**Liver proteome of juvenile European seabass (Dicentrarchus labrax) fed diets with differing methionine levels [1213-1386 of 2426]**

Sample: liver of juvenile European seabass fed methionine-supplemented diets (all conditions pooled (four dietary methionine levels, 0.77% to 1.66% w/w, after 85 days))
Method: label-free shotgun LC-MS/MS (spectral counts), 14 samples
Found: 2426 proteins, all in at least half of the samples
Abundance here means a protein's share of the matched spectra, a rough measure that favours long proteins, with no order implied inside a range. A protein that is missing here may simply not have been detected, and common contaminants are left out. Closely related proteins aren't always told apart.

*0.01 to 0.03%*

| Gene or accession | Protein name |
| --- | --- |
| A0A1L6V006 | MN-Alpha2 |
| A0A8C4D8L2 | Actin-related protein 2/3 complex subunit 5 |
| A0A8C4DF62 | Splicing factor 3A subunit 1 |
| A0A8C4DQD6 | Coiled-coil-helix-coiled-coil-helix domain containing 6b |
| A0A8C4E0F9 | 40S ribosomal protein S26 |
| A0A8C4E1V6 | RNA helicase |
| A0A8C4E285 | Septin |
| A0A8C4E4M8 | RAD50 homolog, double strand break repair protein |
| A0A8C4E8R6 | Cellular retinoic acid-binding protein 1 |
| A0A8C4EAJ9 | Serine hydroxymethyltransferase |
| A0A8C4EEH1 | Glutathione reductase |
| A0A8C4EHH5 | Si:ch211-153b23.5 |
| A0A8C4EUP1 | Glutamine amidotransferase-like class 1 domain-containing protein 1 |
| A0A8C4EVF4 | Proliferation-associated 2G4, b |
| A0A8C4EZB0 | Clathrin heavy chain |
| A0A8C4EZK6 | proton-translocating NAD(P)(+) transhydrogenase |
| A0A8C4F0H7 | Carnitine O-acetyltransferase a |
| A0A8C4F2U0 | K Homology domain-containing protein |
| A0A8C4FCE9 | Sepiapterin reductase |
| A0A8C4FFV7 | Heterogeneous nuclear ribonucleoprotein A/B |
| A0A8C4FGV5 | V-type proton ATPase subunit C |
| A0A8C4GJ84 | Glycogen synthase kinase-3 beta |
| A0A8C4GRD9 | Transcriptional repressor CTCF |
| A0A8C4GVA5 | Protein-serine/threonine kinase |
| A0A8C4H548 | Small nuclear ribonucleoprotein-associated protein |
| A0A8C4HBE8 | Si:ch211-114n24.6 |
| A0A8C4HMY9 | Discs, large homolog 3 (Drosophila) |
| A0A8C4HVW4 | COP9 signalosome complex subunit 4 |
| A0A8C4IE81 | Collagen alpha-2(VI) chain |
| A0A8C4IFM3 | Zgc:171772 |
| A0A8C4IFW2 | UDP-glucuronosyltransferase |
| A0A8C4IH18 | Potassium channel tetramerisation domain containing 12.2 |
| A0A8C4ILF0 | Si:ch211-11k18.4 |
| A0A8C4IME7 | D-3-phosphoglycerate dehydrogenase |
| A0A8C4NUE5 | phospholipid-hydroperoxide glutathione peroxidase |
| A0A8P4FXR8 | Poly [ADP-ribose] polymerase |
| A0A8P4G1A9 | Guanine nucleotide-binding protein subunit alpha |
| A0A8P4G4W3 | Flavin-containing monooxygenase |
| A0A8P4GHT4 | Y-box binding protein 2 |
| A0A8P4GI61 | Non-selective voltage-gated ion channel VDAC3 |
| A0A8P4GKG4 | N(6)-L-threonylcarbamoyladenine synthase |
| A0A8P4GNZ3 | Ig-like domain-containing protein |
| A0A8P4K0Z8 | Complement component 5 |
| A0A8P4K7A4 | alpha-1,2-Mannosidase |
| A0A8P4K9Q3 | Elongation factor 1-beta |
| A0A8P4KEB3 | Cysteine protease |
| A0A8P4KGN5 | Cytochrome P450 2K1 |
| A0A8P4KL81 | Arylformamidase |
| A0A8P4KTQ7 | Septin |
| ACBD5A | Acyl-CoA-binding domain-containing protein 5 |
| acp1 | Low molecular weight phosphotyrosine protein phosphatase |
| acsl1a | Arachidonate--CoA ligase |
| ADI1 | Acireductone dioxygenase |
| afg3l2 | AAA+ ATPase domain-containing protein |
| aldh5a1 | Succinate-semialdehyde dehydrogenase |
| ap1m2 | AP-1 complex subunit mu-2 |
| appl1 | DCC-interacting protein 13-alpha |
| arhgap1 | Rho GTPase-activating protein 1 |
| asmtl | Acetylserotonin O-methyltransferase-like |
| atg3 | Ubiquitin-like-conjugating enzyme ATG3 |
| BDH1 | 'D-beta-hydroxybutyrate dehydrogenase, mitochondrial ' |
| beta 2 | Proteasome subunit beta |
| cald1a | Non-muscle caldesmon |
| capns1b | Calpain, small subunit 1 b |
| capza1b | F-actin-capping protein subunit alpha |
| CDV3 | CDV3 homolog |
| chid1 | Chitinase domain-containing protein 1 |
| clic1 | Chloride intracellular channel protein |
| clic4 | Chloride intracellular channel protein |
| COASY | Bifunctional coenzyme A synthase |
| coro1a | Coronin |
| cpa5 | Carboxypeptidase A1 |
| cryz | Enoyl reductase (ER) domain-containing protein |
| cutc | Copper homeostasis protein cutC homolog |
| CX6B1 | Cytochrome c oxidase subunit |
| dph5 | diphthine methyl ester synthase |
| dpysl3 | Dihydropyrimidinase like 3 |
| ech1 | Delta(3,5)-Delta(2,4)-dienoyl-CoA isomerase, mitochondrial |
| eci1 | Enoyl-CoA delta isomerase 1, mitochondrial |
| eif2a | Eukaryotic translation initiation factor 2A |
| eif4h | Eukaryotic translation initiation factor 4H |
| eif5b | Eukaryotic translation initiation factor 5B |
| fdxr | NADPH:adrenodoxin oxidoreductase, mitochondrial |
| fndc3ba | Fibronectin type III domain containing 3Ba |
| FRI3 | Ferritin |
| G6PC | Glucose-6-phosphatase |
| galk2 | N-acetylgalactosamine kinase |
| gcdha | Glutaryl-CoA dehydrogenase, mitochondrial |
| glsb | glutaminase |
| gmppaa | GDP-mannose pyrophosphorylase Aa |
| grpel1 | GrpE protein homolog |
| gspt1l | Tr-type G domain-containing protein |
| hnrnpa3 | Heterogeneous nuclear ribonucleoprotein A3 |
| hnrnpk | Heterogeneous nuclear ribonucleoprotein K |
| hsd17b12b | Hydroxysteroid (17-beta) dehydrogenase 12b |
| IPO4 | Importin-4 |
| ITGB1 | Integrin beta |
| iyd | iodotyrosine deiodinase |
| khk | Carbohydrate kinase PfkB domain-containing protein |
| LOC127351038 | chymotrypsin |
| LOC127354096 | Complement component c3b, tandem duplicate 1 |
| LOC127354138 | P-type phospholipid transporter |
| LOC127354314 | Dynamin-2 |
| LOC127354346 | Ribose-phosphate pyrophosphokinase N-terminal domain-containing protein |
| LOC127354883 | N-acetylneuraminate-9-phosphate synthase |
| LOC127355090 | Serine protease HTRA2, mitochondrial |
| LOC127355769 | PCI domain-containing protein |
| LOC127355982 | Septin-type G domain-containing protein |
| LOC127357408 | PWWP domain-containing protein |
| LOC127357923 | thiopurine S-methyltransferase |
| LOC127359084 | Histone deacetylase 1 |
| LOC127362367 | Dehydrogenase/reductase (SDR family) member 13b.1 |
| LOC127364288 | RRM domain-containing protein |
| LOC127368311 | Proteasome subunit alpha type |
| LOC127368572 | Integrin beta |
| LOC127369471 | Cystatin domain-containing protein |
| LOC127373537 | PDZ GRASP-type domain-containing protein |
| LOC127375152 | C-terminal-binding protein 1 |
| LOC127375696 | UDP-glucuronosyltransferase |
| LOC127377632 | 3'-phosphoadenosine 5'-phosphosulfate synthase 2a |
| LOC127377913 | unspecific monooxygenase |
| LOC127378669 | Cytochrome P450, family 20, subfamily A, polypeptide 1 |
| LOC127379178 | Thioredoxin |
| lrrc47 | Leucine rich repeat containing 47 |
| macf1a | Microtubule-actin cross-linking factor 1 |
| mapk1 | Mitogen-activated protein kinase |
| mmab | Corrinoid adenosyltransferase MMAB |
| mvk | Mevalonate kinase |
| myef2 | Heterogeneous nuclear ribonucleoprotein M |
| nap1l4a | Nucleosome assembly protein 1-like 4a |
| nckap1 | Nck-associated protein 1 |
| ndufa10 | NADH dehydrogenase [ubiquinone] 1 alpha subcomplex subunit 10, mitochondrial |
| ndufb7 | NADH dehydrogenase [ubiquinone] 1 beta subcomplex subunit 7 |
| npc1 | Niemann-Pick disease, type C1 |
| NSFL1C | NSFL1 cofactor p47 |
| NUBP2 | Cytosolic Fe-S cluster assembly factor nubp2 |
| nup155 | Nuclear pore complex protein Nup155 |
| pcyt1aa | choline-phosphate cytidylyltransferase |
| phykpl | 5-phosphohydroxy-L-lysine phospho-lyase |
| pin1 | Peptidyl-prolyl cis-trans isomerase |
| ppa2 | inorganic diphosphatase |
| PPP4R1L | Serine/threonine-protein phosphatase 4 regulatory subunit 1-like |
| prkcsh | Glucosidase 2 subunit beta |
| rab10 | small monomeric GTPase |
| rab1aa | RAB1A, member RAS onco family |
| rad23aa | UV excision repair protein RAD23 |
| ralba | small monomeric GTPase |
| rdh8a | Retinol dehydrogenase |
| RGR | RPE-retinal G protein-coupled receptor |
| rps6ka1 | Ribosomal protein S6 kinase |
| scrn3 | Secernin 3 |
| sec61b | Protein transport protein Sec61 subunit beta |
| septin10 | Septin |
| serbp1a | SERPINE1 mRNA binding protein 1a |
| serping1 | Serpin peptidase inhibitor, clade G (C1 inhibitor), member 1 |
| sf3a3 | Splicing factor 3a, subunit 3 |
| sh3gl1b | Endophilin-A2 |
| shbg | Sex hormone-binding globulin |
| sirt2 | NAD-dependent protein deacetylase |
| skp1 | S-phase kinase-associated protein 1 |
| slc25a21 | Mitochondrial 2-oxodicarboxylate carrier |
| smc3 | Structural maintenance of chromosomes protein |
| snrpd2 | Small nuclear ribonucleoprotein Sm D2 |
| snrpd3l | Small nuclear ribonucleoprotein Sm D3 |
| srsf9 | Serine/arginine-rich splicing factor 9 |
| SULT1C1 | Sulfotransferase |
| sult3st1 | Sulfotransferase |
| tardbpb | TAR DNA-binding protein 43 |
| tecrb | Very-long-chain enoyl-CoA reductase |
| tmed2 | Transmembrane p24 trafficking protein 2 |
| twf1a | Twinfilin-1 |
| uchl3 | Ubiquitin carboxyl-terminal hydrolase |
| VAPA | Vesicle-associated membrane protein-associated protein A |
| xpnpep1 | Xaa-Pro aminopeptidase 1 |